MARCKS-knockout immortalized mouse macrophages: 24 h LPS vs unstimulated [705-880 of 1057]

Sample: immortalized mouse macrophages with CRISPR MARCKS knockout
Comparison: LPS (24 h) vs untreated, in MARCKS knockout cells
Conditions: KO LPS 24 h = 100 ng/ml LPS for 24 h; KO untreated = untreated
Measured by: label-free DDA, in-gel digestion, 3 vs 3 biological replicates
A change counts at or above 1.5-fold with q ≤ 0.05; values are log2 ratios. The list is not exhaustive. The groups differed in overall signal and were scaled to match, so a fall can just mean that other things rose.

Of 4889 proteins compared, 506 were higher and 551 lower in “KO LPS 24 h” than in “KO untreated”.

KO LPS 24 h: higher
Ankyrin repeat domain-containing protein 10 (Ankrd10): +0.8, 3/3 agree; mRNA turnover protein 4 homolog (Mrto4): +0.8, 3/3 agree; N-terminal Xaa-Pro-Lys N-methyltransferase 1 (Ntmt1): +0.8, 3/3 agree; Cytosolic 5'-nucleotidase 3A (Nt5c3a): +0.8, 3/3 agree; Deoxyhypusine hydroxylase (Dohh): +0.8, 3/3 agree; Mitochondrial import inner membrane translocase subunit Tim13 (Timm13): +0.8, 3/3 agree; 2'-5'-oligoadenylate synthase 3 (Oas3): +0.8, 3/3 agree; [Pyruvate dehydrogenase (acetyl-transferring)] kinase isozyme 3, mitochondrial (Pdk3): +0.8, 3/3 agree; Catenin delta-1 (Ctnnd1): +0.8, 3/3 agree; Serine/threonine-protein phosphatase 4 regulatory subunit 3A (Ppp4r3a): +0.8, 3/3 agree; Mitochondrial import inner membrane translocase subunit Tim8 A (Timm8a1): +0.8, 3/3 agree; Ubiquitin-conjugating enzyme E2 C (Ube2c): +0.8, 3/3 agree; Kinesin-like protein KIF15 (Kif15): +0.8, 3/3 agree; Ubiquitin-conjugating enzyme E2 Q1 (Ube2q1): +0.7, 3/3 agree; Growth hormone-inducible transmembrane protein (Ghitm): +0.7, 3/3 agree; U2 small nuclear ribonucleoprotein A' (Snrpa1): +0.7, 3/3 agree; Integrator complex subunit 1 (Ints1): +0.7, 3/3 agree; High affinity immunoglobulin epsilon receptor subunit gamma (Fcer1g): +0.7, 3/3 agree; RNA polymerase II-associated factor 1 homolog (Paf1): +0.7, 3/3 agree; Importin subunit alpha-5 (Kpna1): +0.7, 3/3 agree; Thromboxane-A synthase (Tbxas1): +0.7, 3/3 agree; Programmed cell death protein 5 (Pdcd5): +0.7, 3/3 agree; Protein disulfide isomerase Creld2 (Creld2): +0.7, 3/3 agree; HEAT repeat-containing protein 3 (Heatr3): +0.7, 3/3 agree; Thioredoxin reductase-like selenoprotein T (Selenot): +0.7, 3/3 agree; Large ribosomal subunit protein P1 (Rplp1): +0.7, 3/3 agree; ATP-dependent RNA helicase DDX18 (Ddx18): +0.7, 3/3 agree; mRNA-capping enzyme (Rngtt): +0.7, 3/3 agree.
Autophagy-related protein 2 homolog B (Atg2b): +0.7, 3/3 agree; Uncharacterized protein CXorf38 homolog (Q8C5K5): +0.7, 3/3 agree; RRP15-like protein (Rrp15): +0.7, 3/3 agree; Bifunctional methylenetetrahydrofolate dehydrogenase/cyclohydrolase, mitochondrial (Mthfd2): +0.7, 3/3 agree; Histone acetyltransferase type B catalytic subunit (Hat1): +0.7, 3/3 agree; Myelin expression factor 2 (Myef2): +0.7, 3/3 agree; Large ribosomal subunit protein uL22 (Rpl17): +0.7, 3/3 agree; Protein PBDC1 (Pbdc1): +0.7, 3/3 agree; DmX-like protein 2 (Dmxl2): +0.7, 3/3 agree; RNA-binding protein 15 (Rbm15): +0.7, 3/3 agree; Gem-associated protein 5 (Gemin5): +0.7, 3/3 agree; Ribosomal RNA processing protein 1 homolog A (Rrp1): +0.7, 3/3 agree; Protein phosphatase 1 regulatory subunit 12A (Ppp1r12a): +0.7, 3/3 agree; Large ribosomal subunit protein eL19 (Rpl19): +0.7, 3/3 agree; Tax1-binding protein 1 homolog (Tax1bp1): +0.7, 3/3 agree; TNFAIP3-interacting protein 1 (Tnip1): +0.7, 3/3 agree; Cyclic AMP-responsive element-binding protein 1 (Creb1): +0.7, 3/3 agree; Deoxycytidine kinase (Dck): +0.7, 3/3 agree; Protein AAR2 homolog (Aar2): +0.7, 3/3 agree; Beta-2-microglobulin (B2m): +0.7, 3/3 agree; 28S rRNA (cytosine-C(5))-methyltransferase (Nop2): +0.7, 3/3 agree; Nucleoporin p58/p45 (Nup58): +0.7, 3/3 agree; 60S ribosomal export protein NMD3 (Nmd3): +0.7, 3/3 agree; Transforming acidic coiled-coil-containing protein 3 (Tacc3): +0.7, 3/3 agree; Nucleolar RNA helicase 2 (Ddx21): +0.7, 3/3 agree; Mortality factor 4-like protein 1 (Morf4l1): +0.7, 3/3 agree; Large ribosomal subunit protein eL18 (Rpl18): +0.7, 3/3 agree; DNA ligase 1 (Lig1): +0.7, 3/3 agree.
WD repeat-containing protein 43 (Wdr43): +0.7, 3/3 agree; Bromodomain-containing protein 2 (Brd2): +0.7, 3/3 agree; AH receptor-interacting protein (Aip): +0.7, 3/3 agree; Nucleoplasmin-3 (Npm3): +0.7, 3/3 agree; Zinc finger CCCH domain-containing protein 18 (Zc3h18): +0.7, 3/3 agree; Transcription and mRNA export factor ENY2 (Eny2): +0.7, 3/3 agree; Large ribosomal subunit protein eL13 (Rpl13): +0.7, 3/3 agree; RNA-binding protein 27 (Rbm27): +0.7, 3/3 agree; Structural maintenance of chromosomes protein 2 (Smc2): +0.7, 3/3 agree; Serine/arginine repetitive matrix protein 1 (Srrm1): +0.7, 3/3 agree; Outer mitochondrial transmembrane helix translocase (Atad1): +0.7, 3/3 agree; Rab11 family-interacting protein 1 (Rab11fip1): +0.7, 3/3 agree; Nucleolar and coiled-body phosphoprotein 1 (Nolc1): +0.7, 3/3 agree; Vigilin (Hdlbp): +0.7, 3/3 agree; Ubiquitin-conjugating enzyme E2 D3 (Ube2d3): +0.7, 3/3 agree; Hematopoietic lineage cell-specific protein (Hcls1): +0.7, 3/3 agree; Translocon-associated protein subunit alpha (Ssr1): +0.7, 3/3 agree; Geranylgeranyl transferase type-2 subunit alpha (Rabggta): +0.7, 3/3 agree; Ubiquitin-associated protein 2 (Ubap2): +0.7, 3/3 agree; Small ribosomal subunit protein eS24 (Rps24): +0.6, 3/3 agree; DNA-directed RNA polymerase I subunit RPA1 (Polr1a): +0.6, 3/3 agree; E3 ubiquitin-protein ligase RNF213 (Rnf213): +0.6, 3/3 agree; Golgi to ER traffic protein 4 homolog (Get4): +0.6, 3/3 agree; Small ribosomal subunit protein uS15 (Rps13): +0.6, 3/3 agree; Ran GTPase-activating protein 1 (Rangap1): +0.6, 3/3 agree; U3 small nucleolar ribonucleoprotein protein MPP10 (Mphosph10): +0.6, 3/3 agree; Protein transport protein Sec61 subunit beta (Sec61b): +0.6, 3/3 agree; Phosphorylated adapter RNA export protein (Phax): +0.6, 3/3 agree.
Nuclear exosome regulator NRDE2 (Nrde2): +0.6, 3/3 agree; U6 snRNA-associated Sm-like protein LSm5 (Lsm5): +0.6, 3/3 agree; Vasodilator-stimulated phosphoprotein (Vasp): +0.6, 3/3 agree; Ribosomal RNA processing protein 1 homolog B (Rrp1b): +0.6, 3/3 agree.

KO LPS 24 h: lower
Ubiquinone biosynthesis protein COQ4 homolog, mitochondrial (Coq4): -0.9, 3/3 agree; DNA-directed RNA polymerase III subunit RPC6 (Polr3f): -0.9, 3/3 agree; Choline-phosphate cytidylyltransferase A (Pcyt1a): -0.9, 3/3 agree; Hydroxysteroid dehydrogenase-like protein 2 (Hsdl2): -0.9, 3/3 agree; FAD-linked sulfhydryl oxidase ALR (Gfer): -0.9, 3/3 agree; S1 RNA-binding domain-containing protein 1 (Srbd1): -0.9, 3/3 agree; Cytospin-B (Specc1): -0.9, 3/3 agree; Putative divalent cation/proton antiporter TMEM165 (Tmem165): -0.9, 3/3 agree; Spermatogenesis-defective protein 39 homolog (Vipas39): -0.9, 3/3 agree; UPF0696 protein C11orf68 homolog (Bles03): -0.9, 3/3 agree; Rab-like protein 6 (Rabl6): -0.9, 3/3 agree; Dolichyl-phosphate beta-glucosyltransferase (Alg5): -0.9, 3/3 agree; Annexin A1 (Anxa1): -0.9, 3/3 agree.
Toll-like receptor 7 (Tlr7): -0.9, 3/3 agree; Estradiol 17-beta-dehydrogenase 11 (Hsd17b11): -0.9, 3/3 agree; Ras-related protein Rab-14 (Rab14): -0.8, 3/3 agree; DISP complex protein LRCH3 (Lrch3): -0.8, 3/3 agree; Protein wntless homolog (Wls): -0.8, 3/3 agree; Sphingosine-1-phosphate lyase 1 (Sgpl1): -0.8, 3/3 agree; Adaptin ear-binding coat-associated protein 2 (Necap2): -0.8, 3/3 agree; Beta-arrestin-1 (Arrb1): -0.8, 3/3 agree; Phosphatidylglycerophosphatase and protein-tyrosine phosphatase 1 (Ptpmt1): -0.8, 3/3 agree; Beta-hexosaminidase subunit alpha (Hexa): -0.8, 3/3 agree; Ninjurin-1 (Ninj1): -0.8, 3/3 agree; Inactive ubiquitin thioesterase OTULINL (Otulinl): -0.8, 3/3 agree; Adenylyl cyclase-associated protein 1 (Cap1): -0.8, 3/3 agree.
N-acylglucosamine 2-epimerase (Renbp): -0.8, 3/3 agree; Napsin-A (Napsa): -0.8, 3/3 agree; Short-chain specific acyl-CoA dehydrogenase, mitochondrial (Acads): -0.8, 3/3 agree; NADH dehydrogenase [ubiquinone] 1 beta subcomplex subunit 11, mitochondrial (Ndufb11): -0.8, 3/3 agree; Annexin A6 (Anxa6): -0.8, 3/3 agree; Ras-related protein Rab-31 (Rab31): -0.8, 3/3 agree; Serine/threonine-protein phosphatase 6 regulatory ankyrin repeat subunit C (Ankrd52): -0.8, 3/3 agree; Propionyl-CoA carboxylase alpha chain, mitochondrial (Pcca): -0.8, 3/3 agree; 55 kDa erythrocyte membrane protein (Mpp1): -0.8, 3/3 agree; Transmembrane protein 14C (Tmem14c): -0.8, 3/3 agree; AP-2 complex subunit mu (Ap2m1): -0.8, 3/3 agree; ATP-dependent 6-phosphofructokinase, liver type (Pfkl): -0.8, 3/3 agree; Coactosin-like protein (Cotl1): -0.8, 3/3 agree.
Reticulon-4 (Rtn4): -0.8, 3/3 agree; WD repeat-containing protein 81 (Wdr81): -0.8, 3/3 agree; Amine oxidase [flavin-containing] A (Maoa): -0.8, 3/3 agree; Clathrin heavy chain 1 (Cltc): -0.8, 3/3 agree; Glutaryl-CoA dehydrogenase, mitochondrial (Gcdh): -0.8, 3/3 agree; Protein-lysine N-methyltransferase EEF2KMT (Eef2kmt): -0.8, 3/3 agree; Ras GTPase-activating-like protein IQGAP2 (Iqgap2): -0.8, 3/3 agree; Phosphoglucomutase-1 (Pgm1): -0.8, 3/3 agree; Rho GTPase-activating protein 18 (Arhgap18): -0.8, 3/3 agree; Mitochondrial adenyl nucleotide antiporter SLC25A24 (Slc25a24): -0.8, 3/3 agree; Mitochondrial antiviral-signaling protein (Mavs): -0.8, 3/3 agree; Protein S100-A10 (S100a10): -0.8, 3/3 agree; Gasdermin-D (Gsdmd): -0.8, 3/3 agree.
ATP-dependent 6-phosphofructokinase, platelet type (Pfkp): -0.8, 3/3 agree; Isoamyl acetate-hydrolyzing esterase 1 homolog (Iah1): -0.8, 3/3 agree; Ragulator complex protein LAMTOR2 (Lamtor2): -0.8, 3/3 agree; Coronin-1B (Coro1b): -0.8, 3/3 agree; PX domain-containing protein kinase-like protein (Pxk): -0.8, 3/3 agree; Medium-chain specific acyl-CoA dehydrogenase, mitochondrial (Acadm): -0.8, 3/3 agree; Antiviral innate immune response effector IFIT1 (Ifit1): -0.8, 3/3 agree; Selenoprotein H (Selenoh): -0.8, 3/3 agree; Vimentin (Vim): -0.8, 3/3 agree; Solute carrier family 12 member 9 (Slc12a9): -0.8, 3/3 agree; Formin-binding protein 1 (Fnbp1): -0.8, 3/3 agree; ADP-ribosylation factor-like protein 8B (Arl8b): -0.8, 3/3 agree; Haloacid dehalogenase-like hydrolase domain-containing 5 (Hdhd5): -0.8, 3/3 agree.
UDP-N-acetylhexosamine pyrophosphorylase-like protein 1 (Uap1l1): -0.8, 3/3 agree; Acid ceramidase (Asah1): -0.8, 3/3 agree; Large ribosomal subunit protein eL30 (Rpl30): -0.8, 3/3 agree; Calpain small subunit 1 (Capns1): -0.8, 3/3 agree; Multifunctional procollagen lysine hydroxylase and glycosyltransferase LH3 (Plod3): -0.8, 3/3 agree; Dedicator of cytokinesis protein 2 (Dock2): -0.8, 3/3 agree; ABI gene family member 3 (Abi3): -0.7, 3/3 agree; Glyoxalase domain-containing protein 4 (Glod4): -0.7, 3/3 agree; Prostaglandin reductase 1 (Ptgr1): -0.7, 3/3 agree; Maspardin (Spg21): -0.7, 3/3 agree; Beta-glucuronidase (Gusb): -0.7, 3/3 agree; HCLS1-binding protein 3 (Hs1bp3): -0.7, 3/3 agree; Dehydrogenase/reductase SDR family member 7 (Dhrs7): -0.7, 3/3 agree.
Replication factor C subunit 4 (Rfc4): -0.7, 3/3 agree; ER membrane protein complex subunit 1 (Emc1): -0.7, 3/3 agree; NADH-ubiquinone oxidoreductase chain 4 (Mtnd4): -0.7, 3/3 agree; Ras-related GTP-binding protein C (Rragc): -0.7, 3/3 agree; LIM and SH3 domain protein 1 (Lasp1): -0.7, 3/3 agree; Mannose-P-dolichol utilization defect 1 protein (Mpdu1): -0.7, 3/3 agree; DNA-directed RNA polymerase I subunit RPA43 (Polr1f): -0.7, 3/3 agree; Major facilitator superfamily domain-containing protein 10 (Mfsd10): -0.7, 3/3 agree; N-acetylglucosamine-6-phosphate deacetylase (Amdhd2): -0.7, 3/3 agree; Phosphoenolpyruvate carboxykinase [GTP], mitochondrial (Pck2): -0.7, 3/3 agree.